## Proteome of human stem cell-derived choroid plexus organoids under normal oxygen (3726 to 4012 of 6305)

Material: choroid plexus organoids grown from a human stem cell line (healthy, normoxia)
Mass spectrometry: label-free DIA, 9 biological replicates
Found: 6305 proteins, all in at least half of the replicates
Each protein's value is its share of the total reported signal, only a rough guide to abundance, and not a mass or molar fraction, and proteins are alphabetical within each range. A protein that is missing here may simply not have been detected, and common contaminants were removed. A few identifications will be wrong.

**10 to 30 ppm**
ABCD3
ABCF3
ACSM3
ADAMTS9
ADAMTSL4
ADSS1
ANAPC4
AP1M2
ARFIP2
ARHGAP17
ARL6IP4
ASCC3
ATF7IP
ATL3
ATP1A3
BABAM2
BAG1
BAG5
C1orf198
C1QTNF5
CADM3
CADM4
CAMSAP1
CANT1
CBLB
CCDC12
CCDC134
CCDC186
CDC23
CDK4
CDR2L
CERT1
CES1P1
CIAO2B
CKAP5
CLCN3
CLCN7
COA7
COMMD5
COX5A
COX7A2
CRBN
CRISPLD2
CYFIP2
CYGB
DCAF1
DCTN6
DCX
DDX10
DDX54
DEPTOR
DIAPH1
DNAJC1
DNAJC13
DNTTIP2
DPEP1
DPY19L3
DPY30
DSG3
DYRK1A
EGFR
EIF1
EXOSC1
FBXW9
FKBP15
FLAD1
FMNL2
FNBP1
FNBP4
FXN
GAK
GALNT12
GIT2
GJA1
GLMP
GLYR1
GMEB2
GNPAT
GOLT1B
GPALPP1
GSK3B
GTF2E1
GYG1
HDAC3
HNRNPLL
HOMER3
HSCB
IDS
IREB2
IRF9
ISCA2
ISCU
ISG15
IVNS1ABP
KDM3B
KIAA1671
KLHL42
KYNU
LAGE3
LAMTOR1
LDAH
LDB1
LDLR
LEMD2
LOXL2
LRRC40
LRRK1
LRSAM1
LSG1
LTBP3
M6PR
MAP2K6
MAPK8
MAPK9
MCC
METTL26
MGAT1
MIF4GD
MLF2
MMP10
MOCS2
MPDZ
MPZL1
MRC1
MRPL30
MRPL48
MRPS16
MRPS18B
MRPS23
MRPS5
MUC17
MUC5B
MYEF2
MYO1A
NAA30
NAAA
NCAM1
NCOR2
NDUFAF5
NDUFS7
NECTIN3
NEDD4
NEK7
NEK9
NELFA
NFKB2
NHSL3
NKIRAS2
NME4
NOL3
NOL6
NOP10
NPC1L1
NUDCD3
NUP188
OGFRL1
OSBPL3
PDCL
PDLIM2
PEX11B
PEX5
PFKFB4
PHF23
PHF3
PHYHIPL
PIK3R1
PIK3R2
PLD1
PLEKHA2
PLEKHN1
PLPP3
PNO1
POLD2
POLR2H
POP7
PPCDC
PPFIA1
PPP1R2
PPP3CB
PRKAB2
PRMT6
PRNP
PTEN
PTRHD1
PWP2
RAB12
RAB3IL1
RANBP10
RANBP9
RBBP6
RBM33
RBM34
RBM42
RBX1
RCL1
RER1
RETREG3
RFT1
RMDN3
RNF114
ROBO1
RPP14
RPP40
RPRD1A
RPRD2
RRP1B
S100P
SDC2
SEC14L2
SELENOF
SEMA4C
SETDB1
SH3GL3
SHC1
SIN3A
SIRPA
SLAIN2
SLC35A4
SMARCA4
SMN1
SMPD3
SNAP29
SNIP1
SNX15
SORBS2
SORT1
SOX6
SPART
SPCS2
SPG7
SPOUT1
SPTBN2
SRA1
SRPRA
SRSF12
SSC5D
STAT2
STBD1
STK24
STON1
STRADA
SUPT4H1
SURF6
SYNPO
TACC1
TACC2
TANGO2
TARS3
TBC1D15
TBC1D2B
TBCD
TCF20
TECR
TFCP2
TFIP11
TGFB1
TGFB2
THOC5
THOC7
TIMM8A
TK2
TLE1/TLE4
TMED8
TMPRSS2
TOE1
TRAPPC5
TRMT61B
TRRAP
TSSC4
UBL4A
UPF3B
UQCC2
USP36
VARS2
VCPIP1
VEGFA
VPS13C
VPS28
WDSUB1
WNT5B
WRAP53
XAB2
YBX3
YEATS2
ZC3HAV1L
ZFYVE16
ZNF598